Bos taurus EMILIN1, Elastin microfibril interfacer 1

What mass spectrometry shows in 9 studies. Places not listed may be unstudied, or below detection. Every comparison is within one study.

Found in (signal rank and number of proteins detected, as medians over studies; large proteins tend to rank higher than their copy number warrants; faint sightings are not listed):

testis — no. 150 of 4400 (1 study)
anterior pituitary — no. 640 of 3800 (1 study)
rumen epithelium — no. 630 of 3000 (1 study)
arcuate nucleus — no. 1700 of 4300 (1 study)
submandibular gland — no. 1700 of 3100 (1 study)

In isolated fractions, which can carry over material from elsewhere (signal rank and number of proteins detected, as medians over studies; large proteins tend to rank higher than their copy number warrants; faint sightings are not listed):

ovarian cortex, decellularized extracellular matrix — no. 36 of 1900 (1 study)
oviduct, decellularized extracellular matrix — no. 52 of 2500 (1 study)
ovarian medulla, decellularized extracellular matrix — no. 66 of 2200 (1 study)
endometrium, decellularized extracellular matrix — no. 85 of 1900 (1 study)
articular cartilage, culture medium — no. 65 of 470 (1 study)

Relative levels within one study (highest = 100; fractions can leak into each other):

ovarian cortex decellularized extracellular matrix 100, oviduct decellularized extracellular matrix 61, ovarian medulla decellularized extracellular matrix 51, endometrium decellularized extracellular matrix 28

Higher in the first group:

primary bovine myoblast lines derived from skeletal muscle and expanded in culture | conventional differentiation medium vs undifferentiated myoblasts in myoblast medium | 1.9x (n=2)

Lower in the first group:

culture medium of knee articular cartilage explants from 1-2-week-old calves | dexamethasone vs untreated | 1.6x (n=3)

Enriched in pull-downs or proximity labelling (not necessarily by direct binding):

immunoprecipitates from bovine testis | anti-alpha4s pull-down vs OX8 control antibody pull-down | 7.9x (n=4)

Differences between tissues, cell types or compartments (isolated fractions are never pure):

Bos taurus decellularized extracellular matrix | endometrium vs oviduct | 2.1x lower (n=10)
Bos taurus decellularized extracellular matrix | ovarian cortex vs ovarian medulla | 2x higher (n=10)